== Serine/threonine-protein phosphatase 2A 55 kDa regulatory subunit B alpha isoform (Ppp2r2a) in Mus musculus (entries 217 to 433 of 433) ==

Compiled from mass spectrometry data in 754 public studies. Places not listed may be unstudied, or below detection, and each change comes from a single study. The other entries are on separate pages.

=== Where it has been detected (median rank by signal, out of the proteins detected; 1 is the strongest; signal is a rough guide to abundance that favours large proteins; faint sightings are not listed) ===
  γδT17 cells [rank 1600 of 6100 (1 study)]
  bone marrow-derived macrophages (Mus musculus with Mycobacterium avium) [rank 970 of 2100 (1 study)]
  AML12 cells [rank 1300 of 4100 (3 studies, 1200 to 1400)]
  C2C12 cells [rank 1600 of 6100 (2 studies, 860 to 2400)]
  heart [rank 1300 of 3800 (30 studies, middle half 1200 to 1500)]
  peritoneal mast cells [rank 1500 of 4700 (1 study)]
  blastocyst [rank 1400 of 4300 (4 studies, 1200 to 2800)]
  back skin [rank 1300 of 3600 (1 study)]
  Neuro-2a cells [rank 1800 of 6900 (3 studies, 1600 to 2000)]
  leukemia stem cells [rank 1700 of 6100 (2 studies, 1500 to 1900)]
  Purkinje cells [rank 1100 of 2600 (1 study)]
  pancreatic islets [rank 1700 of 5700 (6 studies, 1100 to 2500)]
  tendon [rank 1300 of 3600 (1 study)]
  testis [rank 1700 of 5500 (8 studies, middle half 1400 to 1800)]
  tear fluid [rank 810 of 1300 (2 studies, 730 to 890)]
  cerebrospinal fluid [rank 1200 of 2800 (1 study)]
  TtT/GF cells [rank 1000 of 2000 (1 study)]
  spinal cord stem cell cultures [rank 1600 of 4900 (1 study)]
  colon [rank 1400 of 3900 (9 studies, middle half 1400 to 1800)]
  Paneth cells (Mus musculus with Salmonella enterica) [rank 1500 of 4600 (1 study)]
  blood plasma [rank 1100 of 2400 (1 study)]
  lung [rank 1700 of 5700 (19 studies, middle half 1400 to 1900)]
  CLU177 cells [rank 1500 of 4100 (1 study)]
  aortic arch [rank 960 of 1700 (1 study)]
  RIL-175 cells [rank 1000 of 1900 (1 study)]
  aorta [rank 1400 of 3600 (5 studies, 710 to 1700)]
  Th2 cells [rank 2000 of 7200 (2 studies, 1400 to 2500)]
  small intestine [rank 1800 of 6000 (2 studies, 1700 to 2000)]
  bone marrow monocytes [rank 1500 of 4100 (1 study)]
  intestine [rank 1800 of 6000 (4 studies, 840 to 3400)]
  blood basophils [rank 1400 of 3700 (1 study)]
  morula [rank 1600 of 4300 (2 studies, 810 to 2300)]
  macrophages [rank 1800 of 5500 (2 studies, 1500 to 2000)]
  embryo head [rank 2100 of 7400 (1 study)]
  Paneth cells [rank 1600 of 4600 (1 study)]
  bone marrow inflammatory monocytes [rank 2000 of 6700 (1 study)]
  mammary tumor cells [rank 1300 of 2800 (2 studies, 700 to 1800)]
  C2C12 myotubes [rank 1500 of 3800 (3 studies, 1400 to 1800)]
  spinal cord neural stem cells [rank 1800 of 5400 (1 study)]
  intestinal epithelial cells [rank 2100 of 7300 (1 study)]
  MutuDC cells [rank 2000 of 6400 (1 study)]
  Pfa1 embryonic fibroblasts [rank 1100 of 1900 (1 study)]
  embryo [rank 1800 of 5400 (2 studies, 930 to 2800)]
  mIMCD-3 cells [rank 1800 of 5100 (2 studies, 1600 to 2000)]
  full-grown oocytes [rank 1600 of 3800 (2 studies, 1500 to 1600)]
  gastric epithelial cells [rank 1700 of 4400 (1 study)]
  superior mesenteric artery [rank 1300 of 2400 (1 study)]
  alveolar macrophages [rank 1600 of 4000 (1 study)]
  Hoxb8-FL cells [rank 1300 of 2600 (1 study)]
  LSK hematopoietic stem and progenitor cells [rank 1000 of 1500 (1 study)]
  mast cells [rank 2100 of 6600 (1 study)]
  forepaw [rank 1600 of 3500 (1 study)]
  sublingual gland [rank 1700 of 3900 (1 study)]
  2-cell embryo [rank 1300 of 2200 (1 study)]
  colonic mucus [rank 1000 of 1500 (1 study)]
  round spermatids [rank 2100 of 6100 (2 studies, 1900 to 2300)]
  bone marrow-derived dendritic cells (Mus musculus with Murine coronavirus) [rank 1400 of 2600 (1 study)]
  primary myoblasts [rank 1900 of 5000 (2 studies, 1700 to 2200)]
  brain endothelial cells [rank 1800 of 4300 (5 studies, 1500 to 2200)]
  bone marrow-derived dendritic cells [rank 1500 of 2900 (2 studies, 1400 to 1500)]
  kidney [rank 2100 of 5500 (22 studies, middle half 1700 to 2400)]
  kidney tubules [rank 2200 of 6100 (2 studies, 2000 to 2400)]
  Hoxb8 progenitor cells [rank 2000 of 4800 (1 study)]
  kidney medullary cells [rank 1800 of 4200 (1 study)]
  monocytic MDSCs [rank 1200 of 1900 (1 study)]
  liver-recruited macrophages [rank 2000 of 4600 (1 study)]
  8-cell embryo [rank 1800 of 3900 (2 studies, 1100 to 2600)]
  pulmonary artery smooth muscle cells [rank 1400 of 2200 (1 study)]
  lineage-negative bone marrow cells [rank 1900 of 4000 (1 study)]
  prostate [rank 1700 of 3100 (2 studies)]
  submandibular gland [rank 1900 of 3900 (1 study)]
  alveolar type 2 cells [rank 1900 of 3700 (1 study)]
  liver [rank 2200 of 5200 (66 studies, middle half 1900 to 2700)]
  cortical GFP-negative cells [rank 1900 of 3900 (2 studies, 1900 to 2000)]
  femur [rank 2500 of 6200 (1 study)]
  small intestine epithelium [rank 2000 of 4200 (2 studies, 1600 to 2500)]
  1-cell embryo [rank 1600 of 2500 (1 study)]
  pelvis [rank 2500 of 6100 (1 study)]
  Hoxb8-derived neutrophils [rank 2000 of 3900 (1 study)]
  3T3-L1 adipocytes [rank 1800 of 3000 (1 study)]
  forearm bone [rank 2600 of 6400 (1 study)]
  colon (Mus musculus with Citrobacter rodentium) [rank 2200 of 4700 (1 study)]
  hepatocytes [rank 2400 of 5400 (4 studies, 1000 to 4100)]
  glomerulus [rank 2700 of 6200 (4 studies, 1600 to 5700)]
  4-cell embryo [rank 2100 of 3600 (2 studies, 1400 to 2800)]
  jejunum [rank 2600 of 5400 (3 studies, 1300 to 2900)]
  Y1 cells [rank 2100 of 3400 (1 study)]
  colon epithelial cells [rank 2900 of 6800 (3 studies, 1400 to 3100)]
  calvaria [rank 2400 of 4600 (1 study)]
  GT1-7 cells [rank 2200 of 3700 (1 study)]
  MII oocytes [rank 2600 of 5200 (3 studies, 1600 to 3500)]
  late 2-cell embryo [rank 2700 of 5200 (2 studies, 2200 to 3100)]
  oocytes [rank 2500 of 3700 (3 studies, 1800 to 2600)]
  KPK cells [rank 2500 of 3700 (1 study)]
  BMA3.1A7 cells [rank 3200 of 5500 (1 study)]

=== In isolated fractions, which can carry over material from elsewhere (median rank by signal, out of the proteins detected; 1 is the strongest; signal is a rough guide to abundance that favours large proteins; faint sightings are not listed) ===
  hippocampus, cytosol [rank 320 of 7800 (1 study)]
  cerebral cortex, cytosol [rank 390 of 8200 (1 study)]
  prefrontal cortex, synaptic membranes [rank 240 of 3100 (1 study)]
  cerebellum, synaptic membranes [rank 280 of 3000 (1 study)]
  hippocampus, synaptic membranes [rank 280 of 2900 (1 study)]
  induced regulatory T cells, cell surface [rank 290 of 2400 (1 study)]
  striatum, synaptic membranes [rank 320 of 3000 (1 study)]
  cerebral cortex, synaptoneurosomes [rank 580 of 8600 (1 study)]
  cerebral cortex, synaptosomes [rank 650 of 8100 (1 study)]
  SCLC cells, extracellular vesicles [rank 370 of 2300 (1 study)]
  hippocampus, synaptosomes [rank 680 of 6600 (2 studies, 530 to 830)]
  stem cells, chromatin [rank 560 of 4300 (1 study)]
  striatum, synaptosomes [rank 820 of 7800 (1 study)]
  small intestinal epithelial cells, cytosol [rank 690 of 4900 (1 study)]
  embryonic stem cells, cytosol [rank 570 of 3300 (1 study)]
  striatum synaptosomes, synaptosomes [rank 500 of 2500 (1 study)]
  pancreatic cancer cells, culture medium [rank 540 of 2800 (1 study)]
  MH-S cells, extracellular vesicles [rank 660 of 4300 (1 study)]
  synaptosomes [rank 580 of 3000 (1 study)]
  primary myoblasts, cytoplasm [rank 680 of 3800 (1 study)]
  brain, extracellular vesicles [rank 500 of 2100 (3 studies, 220 to 900)]
  hippocampus, soluble fraction [rank 430 of 1500 (1 study)]
  cortical cultures, culture medium [rank 560 of 2500 (1 study)]
  bone marrow neutrophils, neutrophil extracellular traps [rank 780 of 4600 (1 study)]
  bone marrow, cytoplasm [rank 980 of 7300 (1 study)]
  cortical neuron neurites, neurites [rank 780 of 4500 (1 study)]
  brain, synaptoneurosomes [rank 830 of 4300 (1 study)]
  astrocytes, culture medium [rank 750 of 3400 (1 study)]
  brain microvessels, microvascular fragments [rank 1200 of 9100 (1 study)]
  cortical cultures, culture medium (Mus musculus with Human alphaherpesvirus 1) [rank 680 of 2600 (1 study)]
  embryonic stem cells, nucleus [rank 860 of 4200 (1 study)]
  brain endothelial cells, extracellular vesicles [rank 950 of 4900 (1 study)]
  T-cell blasts, T-cell immunological synaptosomes [rank 790 of 3300 (1 study)]
  bone marrow neutrophils, neutrophil extracellular traps (Mus musculus with SFTS virus) [rank 890 of 4200 (1 study)]
  skeletal muscle, soluble fraction [rank 800 of 3100 (1 study)]
  brain, mitochondria [rank 700 of 2400 (1 study)]
  mesothelial cells, cytosol [rank 960 of 4200 (1 study)]
  cortical neuron soma, soma [rank 1100 of 5800 (1 study)]
  heart left ventricle, soluble fraction [rank 1100 of 5500 (1 study)]
  hippocampus, P2 membrane fraction [rank 840 of 2900 (1 study)]
  gonadal white adipocytes, culture medium [rank 1300 of 6900 (1 study)]
  spinal cord, insoluble fraction [rank 1000 of 3800 (1 study)]
  frontal cortex, synaptosomes [rank 900 of 3000 (1 study)]
  gastrocnemius muscle, soluble fraction [rank 1100 of 4300 (1 study)]
  T-cell blasts, exosomes [rank 1000 of 3500 (1 study)]
  inferior colliculus, synaptosome-enriched P2 fraction [rank 1200 of 4700 (1 study)]
  epiblast stem cells, chromatin [rank 1200 of 4000 (1 study)]
  bone marrow, membranes [rank 1800 of 8900 (1 study)]
  lung, nuclear extract [rank 1800 of 7400 (1 study)]
  C2C12 cells, cytoplasm [rank 1900 of 6900 (1 study)]
  embryonic stem cells, chromatin [rank 2100 of 7900 (1 study)]
  liver, cytoplasm [rank 2000 of 6600 (1 study)]
  kidney, nuclear extract [rank 2100 of 7200 (1 study)]

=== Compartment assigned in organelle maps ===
  cytosol [E14TG2a cells, RAW264.7 cells]
  cytoplasm [liver]

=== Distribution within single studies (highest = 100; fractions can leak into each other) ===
  brain 100, kidney 37, liver 31
  thymus 100, spleen 46, lung 14, kidney 8
  morula 100, blastocyst 83, 8-cell embryo 77, 4-cell embryo 67, down to late 1-cell embryo 39
  skeletal muscle 100, muscle-tendon junction 76, tendon 41
  BV-2 cells 100, cultured microglia 88, microglia 49
  brain 100, kidney 46, liver 40
  brain 100, skeletal muscle 79, gonadal adipose tissue 51, heart 49, down to kidney 23
  fractions of neural stem cells: cytosol 100, whole 51, nucleus 13
  frontal cortex 100, striatum 89, hippocampus 71, septum 68, down to cerebellum 42
  fractions of 4T1 cells: large extracellular vesicles 100, 2800 g pellet 83, small extracellular vesicles 79, blebbisomes 42, down to motile vesicles 15

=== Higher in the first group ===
  trametinib plus nintedanib (3 days) vs untreated [secreted proteins in concentrated culture supernatant of mouse 9091 pancreatic cancer cells]: 1.6-fold (n=3)
  FOXO inhibitor vs none, both with L-carnitine under mTOR inhibitor for 5 days [single pre-implantation mouse embryos]: 1.6-fold (n=5)
  unilateral ureteral obstruction vs sham operation [kidney of adult mice]: 2.4-fold (n=5)
  hepatocyte-specific Atg7 knockout vs control [cytoplasmic fraction of livers from 3-month-old C57BL/6 mice]: 2-fold
  hepatocyte Atg7 knockout with p62 S351A vs control [cytoplasmic fraction of livers from 3-month-old C57BL/6 mice]: 1.9-fold
  Nedd4-2 conditional knockout vs control, both on vehicle food [lungs of adult mice with doxycycline-inducible Nedd4-2 deletion in lung epithelial cells and littermate controls]: 1.7-fold (n=8)
  Neisseria OMVs (50 µg/mL, 24 h) vs PBS [mouse macrophages in culture]: 1.5-fold (n=3)
  4F mini-oocytes (day 21) vs in vivo fully grown oocytes [oocyte-like cells (mini-oocytes) induced in culture from mouse embryonic stem cells vs fully grown oocytes collected from ovaries of mice]: 2.8-fold (n=3)
  8F mini-oocytes (day 21) vs in vivo fully grown oocytes [oocyte-like cells (mini-oocytes) induced in culture from mouse embryonic stem cells vs fully grown oocytes collected from ovaries of mice]: 2.5-fold (n=3)
  valinomycin with oleic acid vs valinomycin alone [mouse NIH-3T3 fibroblasts]: quantified only in Valinomycin + oleic acid (n=3)
  24 h 2D culture of primary hepatocytes vs whole liver [primary hepatocytes isolated from liver of adult male C57BL/6NTac mice and 2D-cultured vs liver of adult male C57BL/6NTac mice]: 1.8-fold (n=8)
  IFN-γ activation vs resting [phagosomes isolated from RAW264.7 mouse macrophages]: 2.4-fold (n=3)

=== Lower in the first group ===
  high-fat diet vs regular chow diet, 6 months [aorta of Ldlr-deficient mice]: 1.5-fold (n=4)
  anti-CD40 + IL-4 (40 h) vs naive [B cells purified from lymph nodes of adult C57BL/6 mice]: 1.8-fold (n=3)
  anti-IgM + IL-4 (40 h) vs naive [B cells purified from lymph nodes of adult C57BL/6 mice]: 1.6-fold (n=3)
  12 weeks high-fat diet vs chow diet, in wild type [brown adipose tissue of mice]: 1.5-fold (n=4)
  wild-type C. rodentium-attached cells (6 dpi) vs uninfected [EpCAM+ colonic epithelial cells sorted from distal colon of C57BL/6 mice]: 2-fold (n=3)
  CRM12 C. rodentium-attached cells (6 dpi) vs uninfected [EpCAM+ colonic epithelial cells sorted from distal colon of C57BL/6 mice]: 2-fold (n=3)
  CYLD-deficient vs wild-type, day 3 of reprogramming [mouse embryonic fibroblasts and early iPSC colonies during reprogramming with Yamanaka factors]: 1.5-fold (n=3)
  CYLD-deficient vs wild-type, day 4 of reprogramming [mouse embryonic fibroblasts and early iPSC colonies during reprogramming with Yamanaka factors]: 2-fold (n=3)
  COX10 knockout vs wild type [gastrocnemius muscle of adult male mice]: 2-fold (n=3)
  wild-type Citrobacter rodentium infection vs uninfected [intestinal epithelial cells isolated from the colon of mice]: 1.3-fold (n=2)
  p62 T352A knock-in vs p62 wild type, both with hepatocyte Atg7 knockout [cytoplasmic fraction of livers from 3-month-old C57BL/6 mice]: 1.6-fold
  postnatal day 5 vs day 2 [oocytes isolated from mouse ovaries]: 1.5-fold (n=6)
  Ube2h conditional knockout (Vav1-Cre) vs wild type [sorted blood reticulocytes of mice]: 1.4-fold (n=3)
  zygotene vs leptotene spermatocytes [sorted male germ cells from mouse testis]: 1.7-fold (n=3)
  R6/2 vs non-carrier, both with astrocyte-targeted ZFP [striatum of mice]: 1.9-fold (n=3)

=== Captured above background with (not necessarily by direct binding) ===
  anti-RBM5 rabbit antibody pull-down vs no-antibody control, wild type [brain tissue of wild-type and R6/2 Huntington's disease model mice, co-immunoprecipitation]: 2.6-fold (n=4)
  anti-RBM5 mouse antibody pull-down vs no-antibody control, R6/2 model [brain tissue of wild-type and R6/2 Huntington's disease model mice, co-immunoprecipitation]: quantified only in HD RBM5 mouse Ab (n=4)
  FLAG-C18ORF25 pull-down vs FLAG-GFP alone, basal state [anti-FLAG pull-downs from mouse C2C12 myotubes expressing FLAG-C18ORF25 vs anti-FLAG pull-downs from mouse C2C12 myotubes expressing FLAG-GFP]: 2.1-fold (n=4)
  wild-type bait pull-down vs control pull-down [affinity pull-downs from cultured mouse cells]: 7.1-fold (n=3)
  microcystin-LR beads vs empty beads, double knockout cells [microcystin-LR bead pull-downs from mouse embryonic fibroblasts]: 5.1-fold (n=3)
  mTurbo-RBM7 (10 min biotin) vs untagged cells (10 min biotin) [streptavidin pull-downs from mouse embryonic stem cells]: 8.4-fold (n=3)
  GST-Zfp697 pull-down vs GST alone [GST pull-downs from nuclear extracts of livers of adult male C57BL/6N mice]: quantified only in GST-Zfp697 (n=3)
  GFP-liprin-α1 pull-down vs GFP alone, basal glucose [anti-GFP pull-downs from mouse MIN6 cells expressing GFP-liprin-α1 vs anti-GFP pull-downs from mouse MIN6 cells expressing GFP]: quantified only in Liprin basal (n=3)
  wild-type Cplx4 peptide pull-down vs SNARE-binding-deficient mutant Cplx4 peptide pull-down [Cplx4 peptide affinity purifications from detergent extracts of adult mouse retina]: 2.5-fold (n=6, technical repeats)
  KLF5 antibody pull-down vs IgG control [anti-KLF5 and control IgG immunoprecipitations from mouse trophoblast stem cells]: 13-fold (n=3)

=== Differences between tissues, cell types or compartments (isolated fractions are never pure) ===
  MoVes vs small EVs [extracellular vesicles from mouse 4T1 breast cancer cells]: 4.8-fold lower (n=3)
  MoVes vs large EVs [extracellular vesicles from mouse 4T1 breast cancer cells]: 7.9-fold lower (n=3)
  isolated brain endothelial cells vs full brain tissue [Mus musculus]: 3.7-fold lower (n=4)
  cerebellum vs frontal cortex [Mus musculus]: 2.4-fold lower (n=8)
  GFP-positive interneurons vs GFP-negative cells, both sham [Mus musculus]: 1.7-fold lower (n=6)
  dorsal spinal cord vs dorsal root ganglia [Mus musculus]: 1.5-fold higher (n=6)
  kidney vs brain [Mus musculus]: 2.7-fold lower (n=2)
  kidney vs brain [Mus musculus]: 2.2-fold lower (n=2)
  kidney vs liver, ZT4 [Mus musculus nuclear extract]: 2.2-fold higher (n=3)
  kidney vs liver, ZT7 [Mus musculus nuclear extract]: 2.5-fold higher (n=3)
  liver vs brain [Mus musculus]: 3.2-fold lower (n=2)
  liver vs brain [Mus musculus]: 2.5-fold lower (n=2)
  lung vs liver, ZT7 [Mus musculus nuclear extract]: 4.1-fold higher (n=3)
  nucleus vs whole cell input [mouse neural stem cells]: 3.9-fold lower (n=4)
  nucleus vs cytosol [mouse neural stem cells]: 7.8-fold lower (n=4)
  podocytes vs endothelial cells [Mus musculus]: 1.6-fold lower (n=5)
  TIS vs parental cell lysate [Mus musculus T-cell blasts]: 1.8-fold higher (n=3)
  TIS vs parental cell lysate [Mus musculus T-cell blasts]: 3-fold higher (n=3)
  tendon vs central muscle [soleus muscle of mice, dissected into parts]: 2.3-fold lower (n=4)
  thymus vs spleen [Mus musculus]: 1.8-fold higher (n=3)